Title: Proteins of pea (Pisum sativum) chloroplast envelope and thylakoid membrane fractions (1 to 349 of 1047)

Chloroplasts were isolated from garden pea shoots, broken open, and their membranes separated on sucrose gradients into inner envelope and thylakoid fractions. Each was then split further into a denser inner envelope population and a lighter thylakoid population. This page pools all four fractions to show which proteins make up chloroplast membranes overall. The intermediate-density fractions were of interest as possible sites where envelope and thylakoid membranes meet and exchange lipids.

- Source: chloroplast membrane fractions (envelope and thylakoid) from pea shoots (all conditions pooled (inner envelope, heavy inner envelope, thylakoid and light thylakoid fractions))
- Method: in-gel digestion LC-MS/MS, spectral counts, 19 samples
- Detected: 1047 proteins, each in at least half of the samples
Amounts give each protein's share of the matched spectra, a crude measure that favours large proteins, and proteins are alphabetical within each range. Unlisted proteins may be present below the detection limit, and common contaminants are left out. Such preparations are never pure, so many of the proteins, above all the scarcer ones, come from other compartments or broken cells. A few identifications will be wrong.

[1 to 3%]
- AB80 – Chlorophyll a-b binding protein AB80, chloroplastic
- atpA – ATP synthase subunit alpha, chloroplastic
- KIW84_013191 – Chlorophyll a-b binding protein, chloroplastic
- KIW84_021671 – Protein TIC110, chloroplastic
- KIW84_051788 – Uncharacterized protein
- KIW84_075688 – NAD(P)-binding domain-containing protein
- KIW84_076717 – Chlorophyll a-b binding protein, chloroplastic
- PSBO – Oxygen-evolving enhancer protein 1, chloroplastic
- PSBP – Oxygen-evolving enhancer protein 2, chloroplastic
- rbcL – Ribulose bisphosphate carboxylase large chain

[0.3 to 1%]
- 3PCR – Protochlorophyllide reductase, chloroplastic
- A0A9D5BNZ7 – Photosystem I reaction center subunit III
- atpB – ATP synthase subunit beta, chloroplastic
- KIW84_010153 – Photosystem II 10 kDa polypeptide, chloroplastic
- KIW84_010283 – Phosphoglycerate kinase
- KIW84_012438 – Chlorophyll a-b binding protein, chloroplastic
- KIW84_022219 – Thylakoid lumenal 29 kDa protein
- KIW84_024496 – Uncharacterized protein
- KIW84_032779 – magnesium-protoporphyrin IX monomethyl ester (oxidative) cyclase
- KIW84_033921 – Protein FATTY ACID EXPORT 3, chloroplastic
- KIW84_034266 – acetyl-CoA carboxytransferase
- KIW84_041657 – Geranylgeranyl diphosphate reductase, chloroplastic
- KIW84_041659 – malate dehydrogenase
- KIW84_046436 – Photosystem I reaction center subunit II, chloroplastic
- KIW84_050286 – glyceraldehyde-3-phosphate dehydrogenase (NADP(+)) (phosphorylating)
- KIW84_050337 – AAA+ ATPase domain-containing protein
- KIW84_052636 – Photosystem II 22 kDa protein, chloroplastic
- KIW84_053606 – Ribulose bisphosphate carboxylase/oxygenase activase, chloroplastic
- KIW84_054168 – Protein TIC 40, chloroplastic
- KIW84_056487 – Photosystem I reaction center subunit V, chloroplastic
- KIW84_056920 – Protein RETICULATA-RELATED 1, chloroplastic
- KIW84_057159 – Protein TIC 100
- KIW84_057916 – Outer envelope protein 80
- KIW84_058208 – Photosystem I reaction center subunit VI
- KIW84_061622 – MPBQ/MBSQ family SAM-binding methyltransferase profile domain-containing protein
- KIW84_061780 – Uncharacterized protein
- KIW84_063209 – Armadillo-like repeats domain-containing protein
- KIW84_065047 – Dihydrolipoamide acetyltransferase component of pyruvate dehydrogenase complex
- KIW84_066128 – Dihydrolipoamide acetyltransferase component of pyruvate dehydrogenase complex
- KIW84_071688 – AIG1-type G domain-containing protein
- KIW84_072256 – ATP-dependent zinc metalloprotease FTSH 2
- KIW84_074030 – Photosynthesis system II assembly factor Ycf48/Hcf136-like domain-containing protein
- KIW84_074098 – Uncharacterized protein
- KIW84_074351 – Protein TIC 62
- KIW84_074924 – Protein RETICULATA-RELATED 4
- KIW84_076220 – Uncharacterized protein
- KIW84_076767 – GYF domain-containing protein
- lhca3 – Chlorophyll a-b binding protein 3, chloroplastic
- OEP21 – Outer envelope pore protein 21, chloroplastic
- P08927 – RuBisCO large subunit-binding protein subunit beta, chloroplastic
- P17067 – Carbonic anhydrase, chloroplastic
- P21727 – Triose phosphate/phosphate translocator, chloroplastic
- petA – Cytochrome f
- PETE – Plastocyanin, chloroplastic
- PETH – Ferredoxin--NADP reductase, leaf isozyme, chloroplastic
- psbQ – 16 kDa subunit of oxygen evolving system of photosystem II
- RBCS2 – Ribulose bisphosphate carboxylase small subunit, chloroplastic 2
- TOC34 – Translocase of chloroplast 34
- TOC75 – Protein TOC75, chloroplastic
- VIPP1 – Membrane-associated protein VIPP1, chloroplastic

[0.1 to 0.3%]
- accD – Acetyl-coenzyme A carboxylase carboxyl transferase subunit beta, chloroplastic
- ATPC – ATP synthase gamma chain, chloroplastic
- ATPD – ATP synthase delta chain, chloroplastic
- atpF – ATP synthase subunit b, chloroplastic
- ChlI – Mg-protoporphyrin IX chelatase
- EFTS – Elongation factor Ts, mitochondrial
- FAX1 – Plastid inner envelope membrane protein
- ftsh11 – Ftsh-like protease
- GAPA – Glyceraldehyde-3-phosphate dehydrogenase A, chloroplastic
- HSP70 – Stromal 70 kDa heat shock-related protein, chloroplastic
- KIW84_010146 – Translation initiation factor IF-2, chloroplastic
- KIW84_010657 – SOUL heme-binding family protein
- KIW84_010733 – Peptidase S49 domain-containing protein
- KIW84_011471 – Protease Do-like 1
- KIW84_011487 – peptidylprolyl isomerase
- KIW84_011567 – Thylakoid membrane protein slr0575
- KIW84_011674 – ATP-dependent zinc metalloprotease FTSH 7
- KIW84_012746 – Protein MITOFERRINLIKE 1
- KIW84_012805 – SLH domain-containing protein
- KIW84_012907 – Large ribosomal subunit protein uL6c
- KIW84_013051 – ABC transporter B member 28
- KIW84_013161 – Clp R domain-containing protein
- KIW84_013778 – 20 kDa chaperonin, chloroplastic
- KIW84_014467 – Small ribosomal subunit protein bS1c
- KIW84_014497 – Cytochrome f
- KIW84_014572 – AIG1-type G domain-containing protein
- KIW84_014983 – Glutamine synthetase
- KIW84_015046 – Divinyl chlorophyllide a 8-vinyl-reductase, chloroplastic
- KIW84_015059 – Amine oxidase domain-containing protein
- KIW84_015744 – Chlorophyll a-b binding protein, chloroplastic
- KIW84_015819 – Plastid-lipid-associated protein 4
- KIW84_020096 – Chlorophyll a-b binding protein, chloroplastic
- KIW84_020201 – ATP synthase subunit b', chloroplastic
- KIW84_020221 – DUF21 domain-containing protein
- KIW84_020379 – Lipocalin/cytosolic fatty-acid binding domain-containing protein
- KIW84_020685 – Protein TRIGALACTOSYLDIACYLGLYCEROL 2
- KIW84_021039 – Ferritin
- KIW84_021583 – ABC transporter B member 25
- KIW84_022757 – Histidine kinase/HSP90-like ATPase domain-containing protein
- KIW84_022914 – SLH domain-containing protein
- KIW84_023056 – ABC transporter B member 26
- KIW84_024088 – Phosphoribulokinase
- KIW84_025236 – Thylakoid lumenal protein TL20.3, chloroplastic
- KIW84_025467 – Rieske domain-containing protein
- KIW84_025499 – Rubredoxin family protein
- KIW84_030197 – Cyanobacterial aminoacyl-tRNA synthetase CAAD domain-containing protein
- KIW84_030223 – Violaxanthin de-epoxidase
- KIW84_030279 – Uncharacterized protein
- KIW84_030383 – Myelin-associated oligodendrocyte basic protein
- KIW84_030541 – ATP-dependent Clp protease proteolytic subunit
- KIW84_030677 – PsbP domain-containing protein 1
- KIW84_030679 – Chloroplast stem-loop binding protein of 41 kDa b
- KIW84_030752 – RNA helicase
- KIW84_031312 – signal-recognition-particle GTPase
- KIW84_031785 – Chloroplast lumen common family protein
- KIW84_031828 – Mediator of RNA polymerase II transcription subunit 37c
- KIW84_032202 – Chalcone isomerase domain-containing protein
- KIW84_032724 – PsbP domain-containing protein 6
- KIW84_032995 – Photosynthetic NDH subunit of subcomplex B 2, chloroplastic
- KIW84_033432 – Photosystem I reaction center subunit XI, chloroplastic
- KIW84_033458 – Protein LUTEIN DEFICIENT 5, chloroplastic
- KIW84_034204 – Uncharacterized protein
- KIW84_034296 – Protein RETICULATA, chloroplastic
- KIW84_035019 – Iron-sulfur cluster biosynthesis family protein
- KIW84_035469 – ABC transporter I member 11
- KIW84_035609 – PsbP C-terminal domain-containing protein
- KIW84_040229 – Large ribosomal subunit protein uL10c
- KIW84_040675 – 20 kDa chaperonin, chloroplastic
- KIW84_040684 – Peroxiredoxin Q, chloroplastic
- KIW84_040770 – Uncharacterized protein
- KIW84_040807 – Beta-glucosidase-like sfr2
- KIW84_040884 – dihydrolipoyl dehydrogenase
- KIW84_041239 – NAD(P)-binding domain-containing protein
- KIW84_041312 – Maintenance of Photosystem II under High light 2 C-terminal domain-containing protein
- KIW84_041444 – Sodium/pyruvate cotransporter bass2
- KIW84_041491 – PPIase cyclophilin-type domain-containing protein
- KIW84_041506 – Rhodanese domain-containing protein
- KIW84_041507 – Tyrosine/serine/threonine protein phosphatase
- KIW84_041942 – RNA-binding protein cp31b
- KIW84_041996 – Protein kinase domain-containing protein
- KIW84_042086 – PGR5-like protein 1A
- KIW84_042322 – ATP-dependent Clp protease proteolytic subunit
- KIW84_042401 – Smr domain-containing protein
- KIW84_043701 – Enoyl reductase (ER) domain-containing protein
- KIW84_044279 – ATP-dependent zinc metalloprotease FTSH 12
- KIW84_044339 – Cytochrome P450 monooxygenase 37
- KIW84_045189 – K(+) efflux antiporter 2
- KIW84_045294 – Ascorbate transporter
- KIW84_045442 – Rhodanese-like domain-containing protein 4
- KIW84_046252 – Protein TRIGALACTOSYLDIACYLGLYCEROL 4, chloroplastic
- KIW84_046333 – Large ribosomal subunit protein uL4c
- KIW84_046351 – peptidylprolyl isomerase
- KIW84_050015 – NmrA-like domain-containing protein
- KIW84_050024 – Large ribosomal subunit protein uL3c
- KIW84_050260 – PsbP domain-containing protein 3
- KIW84_050406 – Uncharacterized protein
- KIW84_050747 – Tocopherol cyclase
- KIW84_050957 – PsbP domain-containing protein 5
- KIW84_051984 – Inactive ATP-dependent zinc metalloprotease FTSHI 4
- KIW84_052037 – Photosystem I reaction center subunit N, chloroplastic
- KIW84_052102 – Protein ACTIVITY OF BC1 COMPLEX KINASE 8
- KIW84_052192 – AB hydrolase-1 domain-containing protein
- KIW84_052208 – SAM domain-containing protein
- KIW84_052314 – Rhodanese domain-containing protein
- KIW84_052352 – Thylakoid lumenal 17.4 kDa protein
- KIW84_052581 – Protein translocase subunit SecA
- KIW84_052616 – L-ascorbate peroxidase
- KIW84_052724 – Chaperone protein dnaJ A6
- KIW84_052927 – Phytoene dehydrogenase
- KIW84_052980 – Rhodanese domain-containing protein
- KIW84_053031 – Uncharacterized protein
- KIW84_053169 – Large ribosomal subunit protein uL11c
- KIW84_053455 – Elongation factor Tu
- KIW84_053711 – Sedoheptulose-1,7-bisphosphatase, chloroplastic
- KIW84_055277 – Protein TRIGALACTOSYLDIACYLGLYCEROL 2
- KIW84_055380 – NADP-dependent oxidoreductase domain-containing protein
- KIW84_055717 – Small ribosomal subunit protein cS22
- KIW84_055775 – ADP/ATP translocase
- KIW84_057140 – Magnesium transporter
- KIW84_057180 – NADP-dependent oxidoreductase domain-containing protein
- KIW84_057316 – Uncharacterized protein
- KIW84_057661 – Carbamoyl phosphate synthase arginine-specific large chain, chloroplastic
- KIW84_057846 – Outer envelope pore protein 16
- KIW84_058165 – Inactive ATP-dependent zinc metalloprotease FTSHI 2
- KIW84_058333 – Uncharacterized protein
- KIW84_060695 – monogalactosyldiacylglycerol synthase
- KIW84_060753 – Aspartate aminotransferase
- KIW84_061175 – Long chain acyl-CoA synthetase 9
- KIW84_061211 – Uncharacterized protein
- KIW84_061240 – DNA gyrase subunit A, chloroplastic/mitochondrial
- KIW84_061499 – Rho termination factor-like N-terminal domain-containing protein
- KIW84_062100 – peptidylprolyl isomerase
- KIW84_063574 – RCK N-terminal domain-containing protein
- KIW84_063900 – Inactive ATP-dependent zinc metalloprotease FTSHI 5
- KIW84_064008 – Uncharacterized protein
- KIW84_064017 – TPM domain-containing protein
- KIW84_064321 – Protoporphyrinogen oxidase
- KIW84_064719 – AT3G52170-like helix-turn-helix domain-containing protein
- KIW84_064789 – Uncharacterized protein
- KIW84_065015 – EF-hand domain-containing protein
- KIW84_065046 – Tetratricopeptide repeat domain-containing protein pyg7
- KIW84_065795 – ATP-dependent Clp protease proteolytic subunit
- KIW84_065888 – Protein TIC 21
- KIW84_065945 – ABC transporter G member 7
- KIW84_066448 – transketolase
- KIW84_066604 – Peptidyl-prolyl cis-trans isomerase
- KIW84_070139 – Uncharacterized protein
- KIW84_070406 – signal peptidase I
- KIW84_070615 – Biotin carboxylase
- KIW84_070709 – Inactive ATP-dependent zinc metalloprotease FTSHI 1
- KIW84_070972 – Photosystem II repair protein PSB27-H1, chloroplastic
- KIW84_071019 – Uncharacterized protein
- KIW84_071032 – Magnesium-protoporphyrin IX methyltransferase C-terminal domain-containing protein
- KIW84_071226 – Aldehyde dehydrogenase
- KIW84_071365 – S-adenosylmethionine carrier 1
- KIW84_071468 – Large ribosomal subunit protein uL29c
- KIW84_071498 – Transmembrane protein
- KIW84_071551 – Uncharacterized protein
- KIW84_071755 – Uncharacterized protein
- KIW84_071846 – Rieske domain-containing protein
- KIW84_072345 – Chlorophyll a-b binding protein, chloroplastic
- KIW84_072501 – Polyamine N-acetyltransferase 1
- KIW84_072995 – Small ribosomal subunit protein uS5c
- KIW84_073094 – Cysteine synthase
- KIW84_073689 – Methyltransferase domain-containing protein
- KIW84_073874 – Sulfite reductase [ferredoxin], chloroplastic
- KIW84_073881 – Protein RETICULATA-RELATED 4
- KIW84_074118 – Saccharopine dehydrogenase NADP binding domain-containing protein
- KIW84_074136 – PROP1-like PPR domain-containing protein
- KIW84_074473 – MAR-binding filament-like protein 1-1
- KIW84_074576 – Large ribosomal subunit protein bL9c
- KIW84_074861 – Ribosomal protein
- KIW84_075613 – peptidylprolyl isomerase
- KIW84_076735 – Sulfoquinovosyl transferase sqd2
- KIW84_076871 – Uncharacterized protein
- KIW84_077087 – ADP,ATP carrier protein
- lhcA-P4 – Chlorophyll a-b binding protein P4, chloroplastic
- Lhcb3*1 – Chlorophyll a-b binding protein, chloroplastic
- OEP16 – Outer envelope pore protein 16, chloroplastic
- OEP24 – Outer envelope pore protein 24, chloroplastic
- OEP37 – Outer envelope pore protein 37, chloroplastic
- P08926 – RuBisCO large subunit-binding protein subunit alpha, chloroplastic
- petC – Cytochrome b6-f complex iron-sulfur subunit, chloroplastic
- POR1 – Outer plastidial membrane protein porin
- PPF-1 – Inner membrane protein PPF-1, chloroplastic
- psbA – Photosystem II protein D1
- psbE – Cytochrome b559 subunit alpha
- Q01517 – Fructose-bisphosphate aldolase 2, chloroplastic
- RPL15 – Large ribosomal subunit protein uL15c
- TIC22 – Protein TIC 22, chloroplastic
- TIC32 – Short-chain dehydrogenase TIC 32, chloroplastic
- TIC55 – Protein TIC 55, chloroplastic
- TOC64 – Translocon at the outer membrane of chloroplasts 64
- ycf1 – Protein TIC 214
- ycf2 – Protein Ycf2

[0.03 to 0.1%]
- CHLD – Magnesium-chelatase subunit ChlD, chloroplastic
- CYP97B1 – Cytochrome P450 97B1, chloroplastic
- FBP – Fructose-1,6-bisphosphatase, chloroplastic
- KIW84_010029 – GST N-terminal domain-containing protein
- KIW84_010118 – (S)-2-hydroxy-acid oxidase
- KIW84_011892 – Protease Do-like 8
- KIW84_014172 – Protein TRIGALACTOSYLDIACYLGLYCEROL 4, chloroplastic
- KIW84_015703 – Cytochrome P450-dit2
- KIW84_020261 – peptidylprolyl isomerase
- KIW84_020287 – Uncharacterized protein
- KIW84_021309 – Ribulose bisphosphate carboxylase/oxygenase activase, chloroplastic
- KIW84_023471 – Photosynthetic NDH subunit of lumenal location 2
- KIW84_023984 – RRM domain-containing protein
- KIW84_024809 – Thioredoxin-like protein HCF164, chloroplastic
- KIW84_025144 – 60S ribosomal protein L19
- KIW84_030064 – RRM domain-containing protein
- KIW84_030090 – Uncharacterized protein
- KIW84_031243 – thioredoxin-dependent peroxiredoxin
- KIW84_032656 – glutamate synthase (ferredoxin)
- KIW84_033143 – Mitochondrial phosphate carrier protein 3
- KIW84_033412 – AT1G65230-like protein
- KIW84_033537 – Large ribosomal subunit protein uL5c
- KIW84_033671 – K(+) efflux antiporter 2
- KIW84_033874 – Protein RETICULATA-RELATED 3
- KIW84_034248 – Sulfoquinovosyl transferase sqd2
- KIW84_034425 – Uncharacterized protein
- KIW84_034442 – NAD(P)-binding domain-containing protein
- KIW84_035326 – Protoporphyrinogen oxidase
- KIW84_035797 – Nuclear transport factor 2 domain-containing protein
- KIW84_036254 – RRM domain-containing protein
- KIW84_040250 – Omega-6 fatty acid desaturase
- KIW84_041654 – HNH nuclease domain-containing protein
- KIW84_042023 – argininosuccinate synthase
- KIW84_042157 – transaldolase
- KIW84_042323 – Uncharacterized protein
- KIW84_042961 – Protein CHAPERONE-LIKE PROTEIN OF POR1, chloroplastic
- KIW84_043268 – Uncharacterized protein
- KIW84_043311 – Plastidal glycolate/glycerate translocator 1
- KIW84_043429 – Phosphate transporter
- KIW84_043919 – Single-stranded DNA-binding protein WHY1, chloroplastic
- KIW84_045588 – Cyanobacterial aminoacyl-tRNA synthetase CAAD domain-containing protein
- KIW84_045689 – Protein FLUORESCENT IN BLUE LIGHT, chloroplastic
- KIW84_050033 – glutamate-1-semialdehyde 2,1-aminomutase
- KIW84_050580 – Uncharacterized protein
- KIW84_050742 – lactoylglutathione lyase
- KIW84_051591 – Uncharacterized protein
- KIW84_051668 – RRM domain-containing protein
- KIW84_052808 – ALBINO3-like protein 1
- KIW84_052824 – Protein hhl1
- KIW84_053393 – Transmembrane protein
- KIW84_053485 – RRM domain-containing protein
- KIW84_053625 – Thylakoid lumenal 15 kDa protein 1, chloroplastic
- KIW84_053733 – Chlorophyll a-b binding protein, chloroplastic
- KIW84_053866 – Uroporphyrinogen decarboxylase
- KIW84_054018 – Mitochondrial adenine nucleotide transporter BTL3
- KIW84_054176 – Uncharacterized protein
- KIW84_054568 – ATP-dependent zinc metalloprotease FTSH 9
- KIW84_054967 – Uncharacterized protein
- KIW84_055685 – Uncharacterized protein
- KIW84_055786 – ATP synthase subunit O, mitochondrial
- KIW84_056790 – AtTam37 zinc finger domain-containing protein
- KIW84_060500 – RuBisCO large subunit-binding protein subunit beta, chloroplastic
- KIW84_060660 – Tocopherol O-methyltransferase
- KIW84_061068 – Ubiquitin-like protease family profile domain-containing protein
- KIW84_061259 – Peroxygenase 4
- KIW84_061683 – Ribosome-recycling factor, chloroplastic
- KIW84_061687 – Chloroplast stem-loop binding protein of 41 kDa a
- KIW84_061688 – G domain-containing protein
- KIW84_061957 – RNA-binding protein cp29b
- KIW84_062264 – LETM1-like protein
- KIW84_062501 – prolycopene isomerase
- KIW84_062931 – Probable sodium/metabolite cotransporter BASS4, chloroplastic
- KIW84_063637 – Plastid-lipid-associated protein 6
- KIW84_063943 – Sec-independent protein translocase protein TATA, chloroplastic
- KIW84_063968 – Zeta-carotene desaturase
- KIW84_064018 – Uncharacterized protein
- KIW84_064407 – ATP-dependent Clp protease proteolytic subunit
- KIW84_065149 – Light-harvesting complex-like protein ohp2
- KIW84_066365 – PsbP C-terminal domain-containing protein
- KIW84_066462 – Plastid-lipid-associated protein 12
- KIW84_070097 – peptidylprolyl isomerase
- KIW84_071672 – Uroporphyrin-III C-methyltransferase
- KIW84_071829 – Uncharacterized protein
- KIW84_071927 – Protein TIC 22-like, chloroplastic
- KIW84_072207 – peptidylprolyl isomerase
- KIW84_074707 – Enoyl reductase (ER) domain-containing protein
- KIW84_075429 – PDZ domain-containing protein
- KIW84_075686 – Major facilitator superfamily (MFS) profile domain-containing protein
- KIW84_076842 – Uncharacterized protein
- KIW84_076945 – Photosynthetic NDH subunit of subcomplex B 1
- lhaB – Chlorophyll a-b binding protein, chloroplastic
- PGAAIR – Ketol-acid reductoisomerase, chloroplastic
- rpl14 – Large ribosomal subunit protein uL14c
- SECY – Preprotein translocase subunit SECY, chloroplastic

The most abundant proteins combine thylakoid photosynthetic machinery (light-harvesting chlorophyll a-b binding proteins, oxygen-evolving enhancer proteins, ATP synthase, cytochrome f, plastocyanin) with inner and outer envelope components such as the TIC110, TIC40 and TIC62 import translocon subunits, TOC75, TOC34 and the triose phosphate/phosphate translocator. Lipid-related envelope proteins such as FATTY ACID EXPORT 3 and acetyl-CoA carboxytransferase also rank high. Soluble stromal enzymes such as Rubisco and its activase are prominent too, which is typical of stroma that stays attached to membrane preparations.